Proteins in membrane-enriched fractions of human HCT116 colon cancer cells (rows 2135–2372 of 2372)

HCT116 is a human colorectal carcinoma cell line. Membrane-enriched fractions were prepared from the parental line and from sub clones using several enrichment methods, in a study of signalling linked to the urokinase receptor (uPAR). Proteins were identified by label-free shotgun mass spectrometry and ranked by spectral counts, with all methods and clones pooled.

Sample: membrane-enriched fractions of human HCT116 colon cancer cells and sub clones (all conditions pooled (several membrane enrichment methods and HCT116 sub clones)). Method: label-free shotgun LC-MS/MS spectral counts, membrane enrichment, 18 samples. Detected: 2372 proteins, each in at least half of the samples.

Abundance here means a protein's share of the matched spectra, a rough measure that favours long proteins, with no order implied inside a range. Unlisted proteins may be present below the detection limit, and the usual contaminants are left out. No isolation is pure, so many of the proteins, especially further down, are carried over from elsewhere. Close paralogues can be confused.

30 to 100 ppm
ABCC3 [known location: basolateral cell membrane and basal cell membrane]
ABCF2
ABHD16A [known location: membrane]
ACADSB [known location: mitochondrion]
ADAM17 [known location: cell membrane]
ADGRG1 [known location: cell membrane and secreted]
ADIPOR1
AGL [known location: cytoplasm]
ALDH6A1 [known location: mitochondrion]
AP2A2 [known location: cell membrane and membrane]
ARID1A [known location: nucleus]
ARL15
ARPC3 [known location: cytoplasm and cytoskeleton]
ATG9A [known location: preautophagosomal structure membrane and cytoplasmic vesicle]
ATP6AP1 [known location: endoplasmic reticulum and cytoplasmic vesicle]
ATP6V1B2 [known location: apical cell membrane and melanosome]
ATXN10 [known location: cytoplasm and perinuclear region]
B4GALT1 [known location: Golgi and cell membrane]
BAG5
BAK1 [known location: mitochondrion]
BCAS3 [known location: nucleus and cytoplasm]
BCCIP [known location: nucleus and cytoplasm]
BET1L [known location: Golgi]
BPNT2 [known location: Golgi]
BRF1 [known location: nucleus]
BUD23 [known location: nucleus and nucleoplasm]
C21orf33
CALCOCO2 [known location: cytoplasm and perinuclear region]
CCDC12
CCND1 [known location: nucleus and cytoplasm]
CD2BP2 [known location: cytoplasm and nucleus]
CD320 [known location: cell membrane]
CD58 [known location: cell membrane]
CDC42BPB [known location: cytoplasm and cell membrane]
CEPT1 [known location: endoplasmic reticulum and nucleus]
CLYBL [known location: mitochondrion]
CMPK1 [known location: nucleus and cytoplasm]
COG4 [known location: cytoplasm and cytosol]
COG5 [known location: cytoplasm and cytosol]
COMTD1 [known location: membrane]
CPSF1 [known location: nucleus and nucleoplasm]
CPSF3 [known location: nucleus]
CSPG4 [known location: cell membrane and apical cell membrane]
CUL4A
CYB5R1 [known location: membrane]
DARS2 [known location: mitochondrion]
DDX20 [known location: cytoplasm and nucleus]
DHX38 [known location: nucleus]
DIMT1 [known location: nucleus and nucleoplasm]
DLG1 [known location: cell membrane and basolateral cell membrane]
DNAAF5 [known location: cytoplasm and dynein axonemal particle]
DNAJB12 [known location: endoplasmic reticulum and nucleus]
DNAJC3 [known location: endoplasmic reticulum]
DOCK7 [known location: cell projection and axon]
DPY19L1 [known location: endoplasmic reticulum]
DSC2 [known location: cell membrane and cell junction]
EHHADH [known location: peroxisome]
EIF2A
EIF4A2
ELP1 [known location: cytoplasm and nucleus]
ELP3 [known location: cytoplasm and nucleus]
ERICH5
ESF1 [known location: nucleus and nucleolus]
EXOSC4 [known location: cytoplasm and nucleus]
EXOSC9 [known location: cytoplasm and nucleus]
FAM96A
FAM98A
FAS [known location: cell membrane and membrane raft]
FBXL12
GALNT12 [known location: Golgi]
GDA
GLB1 [known location: lysosome and cytoplasm]
GLS [known location: mitochondrion and cytoplasm]
GNL3L [known location: nucleus and nucleolus]
GOLIM4 [known location: Golgi and endosome membrane]
GPAA1 [known location: endoplasmic reticulum]
GTF3C4 [known location: nucleus]
HEATR6
HERC2 [known location: cytoplasm and cytoskeleton]
HGS [known location: cytoplasm and early endosome membrane]
HK2 [known location: mitochondrion and cytoplasm]
HLTF [known location: cytoplasm and nucleus]
HPSE [known location: lysosome and secreted]
IDH3G [known location: mitochondrion]
IGF2BP3 [known location: nucleus and cytoplasm]
INTS6 [known location: nucleus and chromosome]
JAG1 [known location: membrane and cell membrane]
KIAA0100
KIAA1522
KIFBP [known location: cytoplasm and cytoskeleton]
L3MBTL3 [known location: nucleus]
LAD1 [known location: secreted and extracellular space]
LANCL1 [known location: cytoplasm and cell membrane]
LARP7 [known location: nucleus and nucleoplasm]
LAS1L [known location: nucleus and nucleolus]
LDLR [known location: cell membrane and membrane]
LETMD1 [known location: mitochondrion and nucleus]
LRCH4 [known location: cell membrane]
LRRC8C [known location: cell membrane and endoplasmic reticulum]
MACROD1 [known location: nucleus]
MAP1S [known location: nucleus and cytoplasm]
MCMBP [known location: nucleus]
METTL15 [known location: mitochondrion]
MGME1 [known location: mitochondrion]
MROH1 [known location: lysosome]
MRPL22 [known location: mitochondrion]
MRPL3 [known location: mitochondrion]
MRPS16 [known location: mitochondrion]
MRPS28 [known location: mitochondrion]
MRPS30 [known location: mitochondrion]
MSH2 [known location: nucleus and chromosome]
NBAS [known location: cytoplasm and endoplasmic reticulum]
NCOA5 [known location: nucleus]
NHLRC2 [known location: cytoplasm and cytosol]
NMT1 [known location: cytoplasm and cytosol]
NOP16 [known location: nucleus and nucleolus]
NUP35
NUP85 [known location: nucleus and nuclear pore complex]
P4HA1 [known location: endoplasmic reticulum]
PARP4 [known location: cytoplasm and nucleus]
PDHX [known location: mitochondrion]
PDIA5 [known location: endoplasmic reticulum]
PEPD
PML [known location: nucleus and nucleoplasm]
POLDIP2 [known location: mitochondrion and nucleus]
POLR1C [known location: nucleus and nucleolus]
POLR3A [known location: nucleus and cytoplasm]
PPIH [known location: nucleus and cytoplasm]
PPP4R3A [known location: cytoplasm and cytoskeleton]
PPP5C [known location: nucleus and cytoplasm]
PROCR [known location: membrane]
PRRC2C [known location: cytoplasm and stress granule]
PTPN6 [known location: cytoplasm and nucleus]
PTPRA [known location: cell membrane and cell junction]
QPCTL [known location: Golgi]
RAB3B [known location: cell membrane and Golgi]
RAD50 [known location: nucleus and chromosome]
RAP1GDS1 [known location: cytoplasm and cytosol]
RBBP7 [known location: nucleus]
RBM8A [known location: nucleus and cytoplasm]
RHBDF2 [known location: endoplasmic reticulum and cell membrane]
RINT1 [known location: cytoplasm and endoplasmic reticulum]
RPA3 [known location: nucleus]
RRP15
SAP18 [known location: nucleus and cytoplasm]
SCAMP4 [known location: membrane]
SCO2 [known location: mitochondrion]
SDC1 [known location: membrane and secreted]
SEC24C [known location: cytoplasmic vesicle and copii-coated vesicle membrane]
SEZ6L2 [known location: cell membrane and endoplasmic reticulum]
SH3BGRL3 [known location: cytoplasm and cytosol]
SIGIRR [known location: membrane]
SLC12A4 [known location: cell membrane]
SLC25A15 [known location: mitochondrion]
SLC25A40 [known location: mitochondrion]
SLC27A3 [known location: mitochondrion]
SLC30A7 [known location: Golgi and cytoplasmic vesicle]
SLC44A1 [known location: cell membrane and mitochondrion]
SLC4A7 [known location: basolateral cell membrane and apical cell membrane]
SLC5A3 [known location: apical cell membrane and basolateral cell membrane]
SMARCB1 [known location: nucleus]
SNAP29 [known location: cytoplasm and Golgi]
SNRPF [known location: cytoplasm and cytosol]
SNW1 [known location: nucleus]
SPAG9 [known location: cytoplasm and perinuclear region]
SPATS2 [known location: cytoplasm]
SRP19 [known location: cytoplasm and nucleus]
STARD3 [known location: late endosome membrane]
STUB1 [known location: cytoplasm and nucleus]
TAP2 [known location: endoplasmic reticulum]
TFB1M [known location: mitochondrion]
TIMELESS [known location: nucleus and chromosome]
TMED1 [known location: cell membrane and endoplasmic reticulum]
TMEM209 [known location: membrane and nucleus]
TMEM55B
TOM1L2
TOR4A [known location: membrane]
TRMT1 [known location: mitochondrion and nucleus]
TRRAP [known location: nucleus]
TSPO [known location: mitochondrion]
TSR1 [known location: nucleus and nucleolus]
TXNL1 [known location: cytoplasm and nucleus]
UBAP2 [known location: nucleus and chromosome]
UGP2 [known location: cytoplasm]
UPF2 [known location: cytoplasm and perinuclear region]
VPS26A [known location: cytoplasm and endosome membrane]
VTA1 [known location: cytoplasm and endosome membrane]
WASHC5 [known location: cytoplasm and cytosol]
WDR11 [known location: cytoplasm and cytoskeleton]
WRN [known location: nucleus and nucleolus]
XRCC1 [known location: nucleus and chromosome]
YBEY [known location: nucleus]
YIPF6 [known location: Golgi]
ZC3H18 [known location: nucleus]
ZDHHC5 [known location: cell membrane and synapse]
ZFR [known location: nucleus and cytoplasm]
ZNF598 [known location: cytoplasm and cytosol]

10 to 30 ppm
ALG2 [known location: endoplasmic reticulum]
APLP2 [known location: cell membrane and nucleus]
ARL6IP1 [known location: endomembrane system and endoplasmic reticulum]
BAZ1A [known location: nucleus]
C6orf89 [known location: Golgi and midbody]
CCDC134 [known location: endoplasmic reticulum and secreted]
CHD2 [known location: nucleus]
DDX41 [known location: nucleus and cytoplasm]
DIDO1 [known location: cytoplasm and nucleus]
EIF2B4 [known location: cytoplasm and cytosol]
ERAL1 [known location: mitochondrion]
EXOSC2 [known location: cytoplasm and nucleus]
GIGYF2
GNG7 [known location: cell membrane]
GTF2E1 [known location: nucleus]
GTF3C2 [known location: nucleus]
HDAC6 [known location: cytoplasm and cytoskeleton]
HDDC2
HEBP1 [known location: cytoplasm]
HMGCL [known location: mitochondrion and peroxisome]
INTS10 [known location: nucleus]
LAMB1 [known location: secreted and extracellular space]
MAN1B1 [known location: endoplasmic reticulum]
METTL16 [known location: nucleus and cytoplasm]
MRM3 [known location: mitochondrion]
NIPBL [known location: nucleus and chromosome]
P2RX4 [known location: cell membrane and lysosome]
PDCD10 [known location: cytoplasm and Golgi]
PRPF38A [known location: nucleus]
RBM10 [known location: nucleus]
REPIN1 [known location: nucleus and cytoplasm]
RPUSD3 [known location: mitochondrion]
RRM2B [known location: cytoplasm and nucleus]
SLC12A9 [known location: cell membrane and lysosome]
SLC17A5 [known location: basolateral cell membrane and cytoplasmic vesicle]
SMG1 [known location: nucleus and cytoplasm]
SQLE [known location: microsome membrane and endoplasmic reticulum]
STX17 [known location: endoplasmic reticulum and smooth endoplasmic reticulum membrane]
TM7SF2 [known location: microsome membrane and endoplasmic reticulum]
TMEM259 [known location: endoplasmic reticulum]
USP19 [known location: endoplasmic reticulum]